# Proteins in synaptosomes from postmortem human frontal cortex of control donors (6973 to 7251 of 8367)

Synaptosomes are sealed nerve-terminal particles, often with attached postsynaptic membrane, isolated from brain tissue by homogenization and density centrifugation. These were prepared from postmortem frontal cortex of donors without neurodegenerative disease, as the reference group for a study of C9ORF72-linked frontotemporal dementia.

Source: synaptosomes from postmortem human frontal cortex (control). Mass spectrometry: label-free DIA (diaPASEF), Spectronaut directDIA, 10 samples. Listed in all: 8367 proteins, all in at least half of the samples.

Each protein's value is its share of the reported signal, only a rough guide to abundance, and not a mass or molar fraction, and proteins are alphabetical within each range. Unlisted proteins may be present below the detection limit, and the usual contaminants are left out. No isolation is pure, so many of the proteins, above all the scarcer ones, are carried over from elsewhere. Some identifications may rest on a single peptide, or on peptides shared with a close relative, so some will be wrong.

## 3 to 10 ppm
symbol	known_location
AAR2	
ABCA7	cell membrane and Golgi
ABL1	cytoplasm and cytoskeleton
ADA	cell membrane and cell junction
AFG2A	cytoplasm and mitochondrion
AIFM2	lipid droplet and cell membrane
AKAP9	Golgi and cytoplasm
ALKBH7	mitochondrion
ANKRD44	
ANKRD50	endosome
ANKZF1	cytoplasm
ANXA10	
ARHGAP4	cytoplasm
ARHGAP45	cytoplasm and cell projection
ARHGEF1	cytoplasm and membrane
B4GALT7	Golgi
BBS1	cell projection and cilium membrane
BMPER	secreted
BRAP	cytoplasm
BRD3	nucleus and chromosome
C19orf25	
C5	secreted and target cell membrane
CACNG4	cell membrane
CALCRL	cell membrane
CALHM2	cell membrane
CASD1	Golgi
CCDC97	nucleus
CCR1	cell membrane
CD5L	secreted and cytoplasm
CDK5R1	cell membrane and cell projection
CFAP36	nucleus and cytoplasm
CFDP1	chromosome and centromere
CGGBP1	nucleus
CHCHD4	mitochondrion
CHERP	cytoplasm and perinuclear region
CHPF	Golgi and cytoplasm
CHPF2	Golgi
CIBAR1	cytoplasm and cytoskeleton
CLEC3B	secreted
CLGN	endoplasmic reticulum
CLN6	endoplasmic reticulum
COBLL1	
COL4A1	secreted and extracellular space
CSMD3	cell membrane
CTDP1	nucleus and cytoplasm
CTNNA3	cytoplasm and cytoskeleton
CTNNAL1	cytoplasm and cytoskeleton
CTNNBL1	nucleus and cytoplasm
CUEDC2	cytoplasm and nucleus
CYP2U1	endoplasmic reticulum and microsome membrane
DENND4A	nucleus
DISP2	membrane
DNAH12	cytoplasm and cytoskeleton
DNER	cell membrane
DOCK8	cytoplasm and cell membrane
EBNA1BP2	nucleus and nucleolus
EFNA5	cell membrane and membrane
EIF1B	
EIF2D	cytoplasm
EIF4E3	
ELN	secreted and extracellular space
ELOA	nucleus
EPS8L2	cytoplasm and cell projection
ESAM	cell junction and adherens junction
ETNPPL	mitochondrion
EXOSC3	cytoplasm and nucleus
EXT2	Golgi and endoplasmic reticulum
F12	secreted
F5	secreted
FADD	cytoplasm
FAM107B	
FAT3	membrane
FBP1	
FBXO30	
FCGRT	cell membrane and endosome membrane
FGD1	cytoplasm and cell projection
FLRT3	cell membrane and presynaptic cell membrane
FOXJ3	nucleus
FZR1	nucleus and cytoplasm
GATAD2B	nucleus and chromosome
GEMIN8	nucleus and gem
GID8	cytoplasm and nucleus
GLRB	postsynaptic cell membrane and synapse
GLT8D1	membrane
GOLGA1	Golgi and cytoplasmic vesicle
GORAB	cytoplasm and Golgi
GPKOW	nucleus
GPRASP2	
GPX3	secreted
GRID2	postsynaptic cell membrane
GSDMA	cytoplasm and perinuclear region
GTPBP6	
H1-1	nucleus and chromosome
HEATR5A	
HIVEP2	nucleus
HPS6	microsome membrane and cytoplasm
IFT81	cell projection and cilium
IGFBP3	secreted and nucleus
IGFBP6	secreted
IGHV3-35	secreted and cell membrane
INTS11	nucleus and cytoplasm
IPO11	cytoplasm and nucleus
IQGAP2	
IRF2BP2	cytoplasm and nucleus
ITGA9	membrane
KANK2	cytoplasm and mitochondrion
KCNA3	cell membrane and cytoplasm
KCNJ2	cell membrane and sarcolemma
KCTD17	cytoplasm
KCTD4	
KCTD9	
KLHL11	
KPNA5	cytoplasm
KTI12	
LARGE1	Golgi
LBP	secreted and cytoplasmic granule membrane
LCK	cell membrane and cytoplasm
LIG3	mitochondrion and nucleus
LMBR1	membrane
LRP4	cell membrane
MAD2L1BP	nucleus and cytoplasm
MAGED1	cytoplasm and cell membrane
MAP2K3	
MAP3K6	
MAP3K9	
MAPK4	cytoplasm and nucleus
MAPK8IP1	cytoplasm and perinuclear region
MAPKAP1	cell membrane and endoplasmic reticulum
MCFD2	endoplasmic reticulum and Golgi
MEPCE	nucleus
MEX3D	cytoplasm and nucleus
MFSD8	endosome membrane and lysosome
MKNK1	cytoplasm and nucleus
MMACHC	cytoplasm and cytosol
MMP9	secreted and extracellular space
MMTAG2	
MORF4L1	nucleus
MPPED1	
MRNIP	nucleus and nucleoplasm
MSH2	nucleus and chromosome
MT2A	
MTMR14	cytoplasm
MTRR	cytoplasm
MYH7B	membrane
MYO1G	cell membrane and cell projection
MYORG	nucleus and endoplasmic reticulum
N4BP1	cytoplasm and cytosol
NCF2	cytoplasm
NDE1	cytoplasm and cytoskeleton
NFAT5	nucleus and cytoplasm
NICOL1	secreted and cytoplasm
NINJ1	cell membrane and synaptic cell membrane
NPM2	nucleus
NSUN6	cytoplasm
NXN	cytoplasm and cytosol
OLFML1	secreted
OPRM1	cell membrane and cell projection
PABIR2	
PANK1	cytoplasm and nucleus
PARD3	cytoplasm and endomembrane system
PAWR	cytoplasm and nucleus
PCNX1	membrane
PDCL3	cytoplasm and perinuclear region
PDE8A	
PDIA5	endoplasmic reticulum
PEX2	peroxisome
PF4	secreted
PHACTR4	cytoplasm and cell projection
PHLPP2	cytoplasm and membrane
PLEKHA7	cell junction and adherens junction
PLEKHF1	nucleus and cytoplasm
PNMA6F	
PNMA8A	
PPP1R10	nucleus and chromosome
PRKG2	apical cell membrane
PRORP	mitochondrion
PTPN2	endoplasmic reticulum and nucleus
PTPRO	membrane
PXN	cytoplasm and cytoskeleton
PYROXD1	nucleus and cytoplasm
RASSF2	nucleus and cytoplasm
RASSF8	
RBCK1	
RBM27	cytoplasm and nucleus
RCBTB2	cytoplasmic vesicle and secretory vesicle
RCC1	nucleus and chromosome
RCOR3	nucleus
RELL1	cell membrane
RHBDF1	endoplasmic reticulum and Golgi
RHBDF2	endoplasmic reticulum and cell membrane
RILPL1	cytoplasm and cytosol
RNF2	nucleus and cytoplasm
RNF213	cytoplasm and cytosol
RNF5	cell membrane and mitochondrion
RPAP1	nucleus
RPP30	nucleus and nucleolus
RUSC1	cytoplasm and nucleus
RWDD4	
SAC3D1	cytoplasm and cytoskeleton
SAMD1	nucleus and chromosome
SEC24D	cytoplasmic vesicle and copii-coated vesicle membrane
SECISBP2	nucleus and mitochondrion
SEMA3B	secreted and endoplasmic reticulum
SEPSECS	cytoplasm
SF3B4	nucleus
SFXN2	mitochondrion
SHC1	cytoplasm and cell junction
SLC13A3	cell membrane
SLC1A1	cell membrane and apical cell membrane
SLC25A29	mitochondrion
SLC31A1	cell membrane and early endosome membrane
SLC36A1	cell membrane and apical cell membrane
SLC48A1	endosome membrane and lysosome
SLC4A1AP	nucleus and cytoplasm
SMARCA5	nucleus and chromosome
SMARCAL1	nucleus
SMARCB1	nucleus
SMC1A	nucleus and chromosome
SMPD4	endoplasmic reticulum and Golgi
SMPDL3B	secreted and cell membrane
SMYD5	cytoplasm
SNX10	cytoplasm and endosome membrane
SNX16	early endosome membrane and late endosome membrane
SNX29	
SOS2	
SOWAHA	
SPEN	nucleus
SPIRE2	cytoplasm and cytoskeleton
STAT4	cytoplasm and nucleus
STK38	nucleus and cytoplasm
STOX2	
SVBP	cytoplasm and secreted
SVIL	cell membrane and cytoplasm
SZT2	lysosome and peroxisome
TAF7	nucleus
TANGO6	membrane
TATDN3	nucleus
TBC1D20	membrane
TBX1	nucleus
TDRD7	cytoplasm
TERF2IP	nucleus and cytoplasm
TMED1	cell membrane and endoplasmic reticulum
TMEM127	cell membrane and cytoplasm
TMEM147	endoplasmic reticulum and nucleus
TMEM151A	endoplasmic reticulum and cell projection
TMEM151B	membrane
TMEM161B	cell membrane
TMEM17	cell projection and cilium membrane
TMEM184B	membrane
TMEM259	endoplasmic reticulum
TMUB2	membrane
TNFAIP1	cytoplasm and nucleus
TNFRSF21	cell membrane
TNIP1	cytoplasm and nucleus
TOM1L1	Golgi and endosome membrane
TPCN1	lysosome and endosome membrane
TPRKB	cytoplasm and cytosol
TRAF6	cytoplasm and cell cortex
TRIM41	cytoplasm and nucleus
TRIP4	nucleus and cytoplasm
TRPM4	cell membrane and endoplasmic reticulum
TXNL4B	nucleus
UBAC2	endoplasmic reticulum
UBAP1	cytoplasm and cytosol
UBE2L6	
UBQLN4	nucleus and cytoplasm
UBR7	
UBXN7	nucleus
URGCP	cytoplasm and nucleus
VAV2	
VWA5B2	
WDR33	nucleus
WNK3	cytoplasm
XPR1	cell membrane
YEATS4	nucleus
YPEL4	nucleus and nucleolus
ZDHHC2	postsynaptic density and postsynaptic recycling endosome membrane
ZFYVE16	cytoplasm and early endosome membrane
ZPR1	nucleus and nucleolus